**TG 20:1_36:2**

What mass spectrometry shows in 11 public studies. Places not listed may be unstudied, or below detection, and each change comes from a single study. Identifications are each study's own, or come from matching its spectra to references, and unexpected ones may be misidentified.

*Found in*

blood plasma (Homo sapiens)  3 studies
blood serum (Homo sapiens)  1 study
umbilical cord blood plasma (Homo sapiens)  1 study
MCF-7 cells (Homo sapiens)  1 study
T-47D cells (Homo sapiens)  1 study
A549 cells (Homo sapiens)  1 study
bone marrow-derived macrophages (Mus musculus)  1 study
liver (Mus musculus)  1 study
mPDAC1 cells (Mus musculus)  1 study
pancreatic tumor cancer cells (Mus musculus)  1 study
pancreatic cancer cells (Mus musculus)  1 study
white adipose tissue (Myotis lucifugus)  1 study

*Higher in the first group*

bone marrow-derived macrophages from male C57BL/6J mice; acetylated LDL preload vs untreated: 5.7x (n=4)
bone marrow-derived macrophages from male C57BL/6J mice; TLR2 ligand (48 h) vs untreated: 1.8x (n=4)
bone marrow-derived macrophages from male C57BL/6J mice; TLR3 ligand (48 h) vs untreated: 18x (n=4)
bone marrow-derived macrophages from male C57BL/6J mice; TLR4 ligand (48 h) vs untreated: 26x (n=4); this study has 7 more such comparisons
bone marrow-derived macrophages differentiated in culture from C57BL/6J mice; TLR3 ligand (24 h) vs untreated: 2.9x (n=4)
bone marrow-derived macrophages differentiated in culture from C57BL/6J mice; TLR4 ligand (24 h) vs untreated: 2.2x (n=4)
bone marrow-derived macrophages differentiated in culture from C57BL/6J mice; TLR2 ligand (48 h) vs untreated: 2.1x (n=4)
bone marrow-derived macrophages differentiated in culture from C57BL/6J mice; TLR3 ligand (48 h) vs untreated: 11x (n=4); this study has 3 more such comparisons
bone marrow-derived macrophages from C57BL/6J mice; TLR2 ligand (48 h) vs untreated, wild type: 2.8x (n=4)
bone marrow-derived macrophages from C57BL/6J mice; TLR3 ligand (48 h) vs untreated, wild type: 7.8x (n=3)
bone marrow-derived macrophages from C57BL/6J mice; TLR4 ligand (48 h) vs untreated, wild type: 8.4x (n=4)
bone marrow-derived macrophages from C57BL/6J mice; TLR2 ligand (48 h) vs untreated, TRIF knockout: 2.5x (n=4)
bone marrow-derived macrophages from C57BL/6J mice; TLR4 ligand (48 h) vs untreated, TRIF knockout: 6.8x (n=3)
bone marrow-derived macrophages from C57BL/6J mice; TLR2 ligand (48 h) vs untreated: 2.8x (n=4)
bone marrow-derived macrophages from C57BL/6J mice; TLR3 ligand (48 h) vs untreated: 22x (n=4)
bone marrow-derived macrophages from C57BL/6J mice; TLR4 ligand (48 h) vs untreated: 8.7x (n=4)
bone marrow-derived macrophages from C57BL/6J mice; TLR7 ligand (48 h) vs untreated: 7.7x (n=4)
bone marrow-derived macrophages from C57BL/6J mice; TLR9 ligand (48 h) vs untreated: 4.4x (n=4)
bone marrow-derived macrophages from C57BL/6J mice, wild-type; interferon-gamma vs untreated: 2.1x (n=4)
bone marrow-derived macrophages from C57BL/6J mice, wild-type; TLR3 ligand vs untreated: 6.4x (n=4)
bone marrow-derived macrophages from C57BL/6J mice, wild-type; TLR4 ligand vs untreated: 2.9x (n=4)
bone marrow-derived macrophages from C57BL/6J mice, wild-type; TLR4 ligand plus interferon-gamma vs untreated: 3.9x (n=4); this study has 3 more such comparisons
liver of adult male mice; chronic 10% CCl4 vs olive oil control: 4.1x (n=6)
human MCF-7 breast cancer cells; palbociclib (200 nM, 7 days) vs DMSO: 1.8x (n=4)
human MCF-7 breast cancer cells; giredestrant plus palbociclib (7 days) vs DMSO: 2x (n=4)

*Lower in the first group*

human MCF-7 breast cancer cells; giredestrant (14 days) vs DMSO: 3x (n=4)
KrasG12D; Trp53-null mouse pancreatic ductal adenocarcinoma cells (mPDAC1) cultured in TIFM; lipid-depleted vs lipid-replete serum, in TIFM: 3.7x (n=3)
human T-47D breast cancer cells; giredestrant (1 nM, 7 days) vs DMSO: 2.4x (n=4)
human T-47D breast cancer cells; giredestrant plus palbociclib (7 days) vs DMSO: 5.6x (n=4)